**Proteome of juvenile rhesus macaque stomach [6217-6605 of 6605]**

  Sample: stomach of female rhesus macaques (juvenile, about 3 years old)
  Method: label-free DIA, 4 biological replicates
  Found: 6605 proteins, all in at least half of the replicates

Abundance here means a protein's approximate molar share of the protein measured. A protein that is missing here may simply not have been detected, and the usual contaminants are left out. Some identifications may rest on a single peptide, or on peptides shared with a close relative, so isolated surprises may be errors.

PREX1 (Phosphatidylinositol 3,4,5-trisphosphate-dependent Rac exchanger 1 protein): 1.6 ppm; A0A1D5R6W1: 1.6 ppm; WDR59 (GATOR2 complex protein WDR59): 1.6 ppm; ATAT1 (Chromosome 4 C6orf136 homolog): 1.6 ppm; MINK1 (non-specific serine/threonine protein kinase): 1.6 ppm; POLRMT (DNA-directed RNA polymerase): 1.6 ppm; A0A1D5Q5Y1: 1.6 ppm; A0A1D5QPQ1: 1.6 ppm; PARVG (Parvin gamma): 1.6 ppm; DOLK (dolichol kinase): 1.6 ppm; SLC25A21 (Mitochondrial 2-oxodicarboxylate carrier): 1.6 ppm; AP5B1 (AP-5 complex subunit beta-1): 1.6 ppm; SVIL (Supervillin): 1.6 ppm; SESTD1 (SEC14 domain and spectrin repeat-containing protein 1): 1.6 ppm; SLC25A35 (Solute carrier family 25 member 35): 1.6 ppm; ARHGAP9 (Rho GTPase activating protein 9): 1.6 ppm; NOP9 (NOP9 nucleolar protein): 1.6 ppm; LYAR (Cell growth-regulating nucleolar protein): 1.6 ppm; SKAP2 (Src kinase-associated phosphoprotein 2): 1.6 ppm; MED4 (Mediator of RNA polymerase II transcription subunit 4): 1.6 ppm; ZC3H14 (Zinc finger CCCH domain-containing protein 14): 1.6 ppm; EGK_01522 (Nectin-4): 1.6 ppm; GTF2H2 (General transcription factor IIH subunit): 1.6 ppm; GNPAT (Dihydroxyacetone phosphate acyltransferase): 1.6 ppm; A0A1D5Q2A0: 1.6 ppm; A0A1D5Q2U4: 1.6 ppm; STK19 (Serine/threonine kinase 19): 1.6 ppm; DOK2 (Docking protein 2): 1.6 ppm; H9FXU6: 1.6 ppm.
EGK_12806 (Metallothionein): 1.6 ppm; BANK1 (B-cell scaffold protein with ankyrin repeats): 1.6 ppm; F7HQD5: 1.6 ppm; A0A1D5QBT2: 1.6 ppm; COX17 (Cytochrome c oxidase copper chaperone): 1.6 ppm; A0A1D5QYG1 (Ig-like domain-containing protein): 1.5 ppm; OSBPL3 (Oxysterol-binding protein): 1.5 ppm; F6VJV3: 1.5 ppm; IGFBP5 (Insulin-like growth factor-binding protein 5): 1.5 ppm; A0A1D5QQT6: 1.5 ppm; COL16A1 (Collagen alpha-1(XVI) chain): 1.5 ppm; KDM1B ([histone-H3]-N(6),N(6)-dimethyl-L-lysine(4) FAD-dependent demethylase): 1.5 ppm; GPM6B (Glycoprotein M6B): 1.5 ppm; PXDN (Peroxidasin): 1.5 ppm; LIG1 (DNA ligase): 1.5 ppm; DEF6 (IRF4-binding protein): 1.5 ppm; STK11IP (Serine/threonine-protein kinase 11-interacting protein): 1.5 ppm; INPP4B (phosphatidylinositol-3,4-bisphosphate 4-phosphatase): 1.5 ppm; H9H3U9 (Uncharacterized protein): 1.5 ppm; CA3 (Carbonic anhydrase): 1.5 ppm; ITGB7 (Integrin beta): 1.5 ppm; A0A1D5R5S1: 1.5 ppm; A0A1D5Q0I4: 1.5 ppm; THBS3 (Thrombospondin 3): 1.5 ppm; POLR3B (DNA-directed RNA polymerase subunit beta): 1.5 ppm; A0A1D5Q8S7: 1.5 ppm; PDE1B (Phosphodiesterase): 1.5 ppm; XYLB (Xylulose kinase): 1.5 ppm; A0A1D5Q5V8: 1.5 ppm.
HSPG2 (Basement membrane-specific heparan sulfate proteoglycan core protein): 1.5 ppm; MACROD2 (Mono-ADP ribosylhydrolase 2): 1.5 ppm; HDHD3 (Haloacid dehalogenase-like hydrolase domain-containing protein 3): 1.5 ppm; EGK_05234 (Cytochrome P450 family 1 subfamily B member 1): 1.5 ppm; RNASE1 (pancreatic ribonuclease): 1.5 ppm; ITGAX (Integrin subunit alpha X): 1.5 ppm; CACNB3 (Voltage-dependent L-type calcium channel subunit beta-3): 1.4 ppm; MILR1 (Allergin-1): 1.4 ppm; CRPPA (D-ribitol-5-phosphate cytidylyltransferase): 1.4 ppm; A0A1D5QGY4: 1.4 ppm; A0A1D5RGK5: 1.4 ppm; EGK_06591 (Alpha-aminoadipic semialdehyde dehydrogenase): 1.4 ppm; F6RXM4: 1.4 ppm; ARHGEF26 (Rho guanine nucleotide exchange factor 26): 1.4 ppm; A0A1D5R2D6: 1.4 ppm; NUP42 (Nucleoporin NUP42): 1.4 ppm; ZNF384 (Zinc finger protein 384): 1.4 ppm; EGK_06456 (Phosphatidylinositol 4-phosphate 3-kinase C2 domain-containing subunit alpha): 1.4 ppm; MTMR12 (Myotubularin-related protein 12): 1.4 ppm; TARBP1 (tRNA (guanosine(18)-2'-O)-methyltransferase TARBP1): 1.4 ppm; CFHR2 (Complement factor H related 5): 1.4 ppm; A0A1D5QZJ3: 1.4 ppm; OPHN1 (Oligophrenin-1): 1.4 ppm; A0A1D5Q7X9: 1.4 ppm; H9H4X8: 1.4 ppm; EEF1A2 (Elongation factor 1-alpha): 1.4 ppm; LOC718594 (Caspase recruitment domain-containing protein 8): 1.4 ppm; CHIT1 (Chitotriosidase-1): 1.4 ppm; FYB1 (FYN-binding protein 1): 1.4 ppm.
B4GALT4 (Beta-1,4-galactosyltransferase): 1.4 ppm; A0A1D5QCQ2: 1.4 ppm; BOLA2B (BolA-like protein 2): 1.4 ppm; WFDC2 (WAP four-disulfide core domain protein 2): 1.3 ppm; A0A1D5Q052: 1.3 ppm; A0A1D5QM85: 1.3 ppm; WDFY3 (WD repeat and FYVE domain-containing protein 3): 1.3 ppm; PPM1H (Protein phosphatase, Mg2+/Mn2+ dependent 1H): 1.3 ppm; HAMP (Hepcidin antimicrobial peptide): 1.3 ppm; REEP3 (Receptor expression-enhancing protein): 1.3 ppm; EGK_15363 (Receptor-type tyrosine-protein phosphatase kappa): 1.3 ppm; PATJ (InaD-like protein): 1.3 ppm; DENND5B (DENN domain containing 5B): 1.3 ppm; WASF1 (Wiskott-Aldrich syndrome protein family member): 1.3 ppm; EGK_04196 (Acyl-CoA dehydrogenase family member 10): 1.3 ppm; CUL9 (Cullin 9): 1.3 ppm; EGK_12014 (Hermansky-Pudlak syndrome 3 protein homolog): 1.3 ppm; GZMB (Granzyme B): 1.3 ppm; DIP2C (Disco-interacting protein 2 homolog C): 1.3 ppm; A0A1D5Q875: 1.3 ppm; EGK_10566 (Protein FAM98C): 1.3 ppm; SETMAR (Histone-lysine N-methyltransferase SETMAR): 1.3 ppm; TRIO (non-specific serine/threonine protein kinase): 1.3 ppm; F7ASL5: 1.3 ppm; F6PZZ0: 1.3 ppm; A0A1D5REP0: 1.3 ppm; AP5Z1 (Adaptor related protein complex 5 subunit zeta 1): 1.3 ppm; ZNF24 (Zinc finger protein 24): 1.3 ppm; C5AR1 (C5a anaphylatoxin chemotactic receptor 1): 1.3 ppm.
A0A0H4LFP5 (Immunglobulin light chain variable region): 1.3 ppm; NEFL (Neurofilament light polypeptide): 1.3 ppm; ATP23 (Mitochondrial inner membrane protease ATP23): 1.3 ppm; CPS1 (Carbamoyl-phosphate synthase [ammonia], mitochondrial): 1.3 ppm; AKT3 (non-specific serine/threonine protein kinase): 1.2 ppm; MORC2 (MORC family CW-type zinc finger 2): 1.2 ppm; MAPK8 (Stress-activated protein kinase JNK): 1.2 ppm; A0A1D5QDK5: 1.2 ppm; LRSAM1 (E3 ubiquitin-protein ligase LRSAM1): 1.2 ppm; ZAP70 (Tyrosine-protein kinase): 1.2 ppm; METAP1D (Methionine aminopeptidase): 1.2 ppm; ZBTB7A (Zinc finger and BTB domain-containing protein 7A): 1.2 ppm; A0A1D5Q4T1: 1.2 ppm; F7B665: 1.2 ppm; RRP1B (Ribosomal RNA processing 1B): 1.2 ppm; ANKZF1 (tRNA endonuclease ANKZF1): 1.2 ppm; MFSD6 (Major facilitator superfamily domain-containing protein 6): 1.2 ppm; CNTN4 (Contactin 4): 1.2 ppm; PROS1 (Vitamin K-dependent protein S): 1.2 ppm; A0A1D5RBV9: 1.2 ppm; METTL17 (Ribosome assembly protein METTL17, mitochondrial): 1.2 ppm; MKNK1 (non-specific serine/threonine protein kinase): 1.2 ppm; PAG1 (Phosphoprotein membrane anchor with glycosphingolipid microdomains 1): 1.2 ppm; EGK_09126 (T-cell antigen CD7): 1.2 ppm; A0A1D5QF54: 1.2 ppm; SNX33 (Sorting nexin): 1.2 ppm; ASB3 (Ankyrin repeat and SOCS box containing 3): 1.2 ppm; CFAP418 (Cilia- and flagella-associated protein 418): 1.2 ppm; SYDE1 (Rho GTPase-activating protein SYDE1): 1.2 ppm.
FRMD8 (FERM domain-containing protein 8): 1.2 ppm; SPC25 (Kinetochore protein SPC25): 1.2 ppm; TENT5C (Terminal nucleotidyltransferase 5C): 1.2 ppm; EGK_18355 (Papilin): 1.2 ppm; ATRN (Attractin): 1.2 ppm; SMUG1 (Single-strand selective monofunctional uracil DNA glycosylase): 1.2 ppm; STARD13 (StAR-related lipid transfer protein 13): 1.2 ppm; EGK_08374 (Transcription elongation factor, mitochondrial): 1.2 ppm; VSNL1 (Visinin-like protein 1): 1.2 ppm; AP4B1 (AP complex subunit beta): 1.2 ppm; CFAP410 (Cilia- and flagella-associated protein 410): 1.2 ppm; C1QTNF5 (Complement C1q tumor necrosis factor-related protein 5): 1.2 ppm; EGK_03882 (Ras association domain-containing protein 3): 1.2 ppm; TRAF6 (TNF receptor-associated factor 6): 1.1 ppm; HPF1 (Histone PARylation factor 1): 1.1 ppm; GFRA3 (GDNF family receptor alpha-3): 1.1 ppm; A0A1D5RJL2: 1.1 ppm; PITPNC1 (Cytoplasmic phosphatidylinositol transfer protein 1): 1.1 ppm; NEK1 (non-specific serine/threonine protein kinase): 1.1 ppm; ENPP6 (Glycerophosphocholine cholinephosphodiesterase ENPP6): 1.1 ppm; F7DY68: 1.1 ppm; SVEP1 (Sushi, von Willebrand factor type A, EGF and pentraxin domain-containing protein 1): 1.1 ppm; ANKRD50 (Ankyrin repeat domain containing 50): 1.1 ppm; A0A1D5QIE9: 1.1 ppm; A0A1D5Q2V4: 1.1 ppm; PPP1R1A (Protein phosphatase 1 regulatory subunit 1A): 1.1 ppm; ZNHIT2 (Zinc finger HIT-type containing 2): 1.1 ppm; A0A1D5REE5: 1.1 ppm; GGH (folate gamma-glutamyl hydrolase): 1.1 ppm.
F7F5D1: 1.1 ppm; SERPINA7 (Alpha-1-antitrypsin): 1.1 ppm; MET (Hepatocyte growth factor receptor): 1.1 ppm; EGK_05197 (Calpain-13): 1.1 ppm; DUSP12 (Dual specificity protein phosphatase 12): 1.1 ppm; ICOSLG (ICOS ligand): 1.1 ppm; MAP4K3 (Mitogen-activated protein kinase kinase kinase kinase): 1.1 ppm; F7ET33: 1.1 ppm; KLHL11 (Kelch-like protein 11): 1.1 ppm; PHF3 (PHD finger protein 3): 1.1 ppm; C7orf55 (Protein FMC1 homolog): 1.1 ppm; MTCL1 (Microtubule crosslinking factor 1): 1.1 ppm; PPP1R3D (Protein phosphatase 1 regulatory subunit): 1.1 ppm; A0A1D5RCR3: 1 ppm; NSUN7 (NOP2/Sun RNA methyltransferase family member 7): 1 ppm; A0A1D5QZJ9: 1 ppm; ERAP2 (Aminopeptidase): 1 ppm; FAM118A (Family with sequence similarity 118 member A): 1 ppm; A0A1D5RCJ5: 1 ppm; A0A1D5QV93: 1 ppm; NFKBIE (NF-kappa-B inhibitor epsilon): 1 ppm; EGK_21572 (Di-N-acetylchitobiase): 1 ppm; F6YMY6: 1 ppm; TRUB1 (Pseudouridylate synthase TRUB1): 1 ppm; F6TWV3: 1 ppm; A0A1D5QY84: 1 ppm; SS18 (Protein SSXT isoform 1): 1 ppm; A0A1D5R844: 1 ppm; F6QJ72: 1 ppm.
SH3BP5L (SH3 domain-binding protein 5): 1 ppm; A0A1D5QY63: 1 ppm; F6YS32: 1 ppm; F7EMJ2: 1 ppm; H9H2S9 (Ig-like domain-containing protein): 1 ppm; ERCC4 (DNA repair endonuclease XPF): 1 ppm; DGKQ (Diacylglycerol kinase): 1 ppm; Mamu-DQB (MHC class II antigen): 1 ppm; PLCL1 (Phosphoinositide phospholipase C): 1 ppm; CDK19 (cyclin-dependent kinase): 0.99 ppm; BRPF1 (Bromodomain and PHD finger containing 1): 0.99 ppm; A0A1D5QH19: 0.98 ppm; A0A1D5Q7Z6: 0.98 ppm; F6TS77: 0.97 ppm; DNTTIP1 (Deoxynucleotidyltransferase terminal-interacting protein 1): 0.96 ppm; MAU2 (MAU2 chromatid cohesion factor homolog): 0.96 ppm; A0A1D5QQL8: 0.96 ppm; RUNDC3A (RUN domain-containing protein 3A): 0.96 ppm; TSEN34 (tRNA-splicing endonuclease subunit Sen34): 0.96 ppm; MED27 (Mediator of RNA polymerase II transcription subunit 27): 0.95 ppm; MPV17L2 (MPV17 mitochondrial inner membrane protein like 2): 0.95 ppm; SNAP91 (Clathrin coat assembly protein AP180): 0.95 ppm; A0A1D5R857: 0.94 ppm; FAIM (Fas apoptotic inhibitory molecule 1): 0.93 ppm; SBF2 (SET binding factor 2): 0.93 ppm; F7BHL7: 0.92 ppm; EFCAB14 (EF-hand calcium binding domain 14): 0.92 ppm; VCPKMT (Protein N-lysine methyltransferase METTL21D): 0.92 ppm; PHRF1 (PHD and RING finger domain-containing protein 1): 0.91 ppm.
FGGY (FGGY carbohydrate kinase domain containing): 0.91 ppm; F7GJF0: 0.91 ppm; TOMM40L (Translocase of outer mitochondrial membrane 40 like): 0.9 ppm; EGK_01762 (PH domain-containing protein): 0.9 ppm; EGK_19729 (ubiquitinyl hydrolase 1): 0.9 ppm; FILIP1 (Filamin A interacting protein 1): 0.89 ppm; A0A1D5QEY6: 0.89 ppm; POLR3F (DNA-directed RNA polymerase III subunit RPC6): 0.88 ppm; A0A1D5QA67: 0.88 ppm; SLC2A13 (Proton myo-inositol cotransporter): 0.88 ppm; F6XFW0: 0.88 ppm; USP43 (ubiquitinyl hydrolase 1): 0.86 ppm; Q6IUG3 (glyceraldehyde-3-phosphate dehydrogenase (phosphorylating)): 0.86 ppm; DAPK1 (Death-associated protein kinase 1): 0.85 ppm; NKIRAS1 (NFKB inhibitor interacting Ras like 1): 0.85 ppm; NR2F6 (Nuclear receptor subfamily 2 group F member 6): 0.85 ppm; F7HHI6: 0.83 ppm; ULK3 (Serine/threonine-protein kinase ULK3): 0.83 ppm; CFTR (Cystic fibrosis transmembrane conductance regulator): 0.83 ppm; DDX52 (Probable ATP-dependent RNA helicase DDX52): 0.82 ppm; F1D893 (Anti-quaternary epitope monoclonal antibody light chain): 0.82 ppm; COL6A5 (Collagen alpha-5(VI) chain): 0.82 ppm; NDOR1 (NADPH-dependent diflavin oxidoreductase 1): 0.82 ppm; EGK_18504 (Serpin domain-containing protein): 0.81 ppm; TGFBR3 (Transforming growth factor beta receptor type 3): 0.81 ppm; A0A1D5RJP1: 0.81 ppm; LRRC14 (Leucine-rich repeat-containing protein 14): 0.81 ppm; KNOP1 (Lysine rich nucleolar protein 1): 0.8 ppm; NLRP7 (NLR family pyrin domain containing 7 isoform 1): 0.8 ppm.
MATN4 (Matrilin 4): 0.78 ppm; A0A1D5RJ83: 0.78 ppm; EGK_03470 (Complex 1 LYR protein domain-containing protein): 0.78 ppm; RNF25 (Ring finger protein 25): 0.77 ppm; STAP1 (Signal transducing adaptor family member 1): 0.77 ppm; SIN3B (Paired amphipathic helix protein Sin3b): 0.76 ppm; IFRD2 (Interferon-related developmental regulator 2): 0.76 ppm; PRSS36 (Serine protease 36): 0.75 ppm; A0A1D5QHD8: 0.75 ppm; HERC1 (HECT-type E3 ubiquitin transferase): 0.75 ppm; DBH (Dopamine beta-hydroxylase): 0.75 ppm; B5AP88 (GAT3): 0.75 ppm; MUL1 (Mitochondrial ubiquitin ligase activator of NFKB 1): 0.74 ppm; KIAA0754 (Uncharacterized protein KIAA0754): 0.74 ppm; WDR76 (WD repeat-containing protein 76): 0.74 ppm; MAMU-DOA (Major histocompatibility complex, class II, DO alpha): 0.73 ppm; CCDC102A (Coiled-coil domain-containing protein 102A): 0.72 ppm; EXTL3 (Exostosin-like 3): 0.72 ppm; ZSCAN18 (Zinc finger and SCAN domain containing 18): 0.71 ppm; GMPR (GMP reductase): 0.71 ppm; AQP11 (Aquaporin): 0.71 ppm; EGK_06692 (Microtubule associated protein 6): 0.7 ppm; RAB11FIP5 (Rab11 family-interacting protein 5): 0.7 ppm; A0A1D5QY83: 0.7 ppm; MTRF1 (Mitochondrial translation release factor 1): 0.69 ppm; NOS1 (Nitric oxide synthase 1): 0.69 ppm; EPM2A (EPM2A glucan phosphatase, laforin): 0.69 ppm; A0A1D5Q1T6: 0.69 ppm; SMARCAL1 (SWI/SNF-related matrix-associated actin-dependent regulator of chromatin subfamily A-like protein 1): 0.69 ppm.
ERCC8 (DNA excision repair protein ERCC-8): 0.69 ppm; PYHIN1 (Pyrin and HIN domain family member 1): 0.68 ppm; AVIL (Advillin): 0.68 ppm; PENK (Proenkephalin-A): 0.67 ppm; SGK2 (non-specific serine/threonine protein kinase): 0.66 ppm; RTN2 (Reticulon): 0.66 ppm; PUM3 (Pumilio homolog 3): 0.65 ppm; F6V3X4: 0.65 ppm; A0A1D5QZ44: 0.64 ppm; NDUFC1 (NADH dehydrogenase [ubiquinone] 1 subunit C1, mitochondrial): 0.64 ppm; EPHB4 (Ephrin type-B receptor 4): 0.64 ppm; SYTL5 (Synaptotagmin-like protein 5): 0.64 ppm; ARID5B (AT-rich interactive domain-containing protein 5B): 0.63 ppm; A0A1D5QJ08: 0.62 ppm; EGK_05621 (RING-type domain-containing protein): 0.62 ppm; F6Q7J4: 0.62 ppm; TMEM94 (Transmembrane protein 94): 0.62 ppm; ALOX15 (Arachidonate 15-lipoxygenase): 0.62 ppm; PRKAA2 (5'-AMP-activated protein kinase catalytic subunit alpha-2): 0.62 ppm; G7NAK5: 0.61 ppm; ZNF513 (Zinc finger protein 513): 0.61 ppm; PTRH1 (peptidyl-tRNA hydrolase): 0.61 ppm; F7F4J1: 0.61 ppm; LOC712294 (E3 ubiquitin-protein ligase HERC2): 0.61 ppm; SNAP25 (Multifunctional fusion protein): 0.61 ppm; ARRB2 (Beta-arrestin-2): 0.61 ppm; SLC16A7 (Monocarboxylate transporter 2): 0.6 ppm; AFF4 (ALF transcription elongation factor 4): 0.6 ppm; TYMS (Thymidylate synthase): 0.6 ppm.
SH3D19 (SH3 domain-containing protein 19): 0.6 ppm; NRIP2 (Nuclear receptor interacting protein 2): 0.59 ppm; ZKSCAN1 (Zinc finger protein with KRAB and SCAN domains 1): 0.59 ppm; SLC9A3 (Sodium/hydrogen exchanger): 0.59 ppm; MYOC (Myocilin): 0.58 ppm; SCAF8 (SR-related CTD associated factor 8): 0.58 ppm; EGK_12869 (GTP-binding protein REM 2): 0.57 ppm; A0A1D5QMR9: 0.56 ppm; PDCD2L (Programmed cell death 2 like): 0.56 ppm; USP32 (Ubiquitin carboxyl-terminal hydrolase 32): 0.54 ppm; DPP4 (Dipeptidyl peptidase 4): 0.54 ppm; A0A1D5RL85: 0.54 ppm; A0A1D5R1J0: 0.54 ppm; ERICH1 (Glutamate rich 1): 0.53 ppm; ATP2B2 (Calcium-transporting ATPase): 0.53 ppm; TOR3A (Torsin-3A): 0.53 ppm; ENPEP (Aminopeptidase): 0.53 ppm; GPRC5C (G protein-coupled receptor class C group 5 member C): 0.52 ppm; A0A1D5QC09: 0.52 ppm; AADAC (Arylacetamide deacetylase): 0.51 ppm; NAA40 (N-alpha-acetyltransferase 40): 0.49 ppm; RAVER2 (Ribonucleoprotein PTB-binding 1): 0.49 ppm; PPBP (C-X-C motif chemokine): 0.48 ppm; F7HP86 (Zinc finger and BTB domain-containing protein 20): 0.48 ppm; A0A1D5Q7N1: 0.47 ppm; TMT1B (Methyltransferase-like protein 7B): 0.46 ppm; EGK_13386 (Dentin matrix protein 4): 0.45 ppm; SMOC2 (SPARC related modular calcium binding 2): 0.45 ppm; A0A1D5QAV8: 0.44 ppm.
IKZF3 (Zinc finger protein Aiolos): 0.44 ppm; UST (Uronyl 2-sulfotransferase): 0.44 ppm; EGK_17039 (Coiled-coil domain containing 69): 0.44 ppm; BMX (Tyrosine-protein kinase): 0.43 ppm; EGK_04183 (Protein phosphatase): 0.42 ppm; A0A1D5QYV7: 0.42 ppm; KCTD18 (Potassium channel tetramerization domain containing 18): 0.4 ppm; YEATS4 (YEATS domain containing 4): 0.4 ppm; ANO1 (Anoctamin): 0.4 ppm; EGK_09567 (Collectin-12): 0.4 ppm; HDAC5 (Histone deacetylase): 0.39 ppm; APBB1 (Amyloid beta protein binding family B member 1): 0.38 ppm; A0A1D5RIR7: 0.37 ppm; FER (Tyrosine-protein kinase): 0.37 ppm; F7GD41: 0.36 ppm; A0A1D5Q7M3: 0.36 ppm; EGK_06195 (Macrophage-expressed gene 1 protein): 0.35 ppm; IKZF1 (IKAROS family zinc finger 1): 0.34 ppm; ARG1 (Arginase): 0.33 ppm; A0A1D5R5K0: 0.33 ppm; ATP6V0D2 (V-type proton ATPase subunit): 0.3 ppm; PEX11G (Peroxisomal biosis factor 11 gamma): 0.3 ppm; PDZRN3 (E3 ubiquitin-protein ligase PDZRN3): 0.3 ppm; TM7SF3 (Transmembrane 7 superfamily member 3): 0.29 ppm; MBLAC1 (Metallo-beta-lactamase domain-containing protein 1): 0.29 ppm; ARHGAP15 (Rho GTPase-activating protein 15): 0.28 ppm; BSPRY (RING-type E3 ubiquitin transferase): 0.28 ppm; EGK_03970 (Acyl-CoA synthetase short-chain family member 3, mitochondrial): 0.26 ppm; MICU3 (Mitochondrial calcium uptake family member 3): 0.25 ppm.
ZNF503 (Zinc finger protein 503): 0.24 ppm; SPINK8 (Serine peptidase inhibitor Kazal type 8 (putative)): 0.24 ppm; ZNF654 (Zinc finger protein 654): 0.23 ppm; SUPT3H (SPT3 homolog, SAGA and STAGA complex component): 0.21 ppm; PHF1 (PHD finger protein 1): 0.2 ppm; MBIP (MAP3K12 binding inhibitory protein 1): 0.18 ppm; A0A1D5RD58: 0.17 ppm; A0A1D5QHN1: 0.17 ppm; ARHGAP6 (Rho GTPase activating protein 6): 0.16 ppm; TAF10 (Transcription initiation factor TFIID subunit 10): 0.16 ppm; SHKBP1 (SH3KBP1-binding protein 1): 0.15 ppm; ZEB2 (Zinc finger E-box-binding homeobox 2): 0.071 ppm.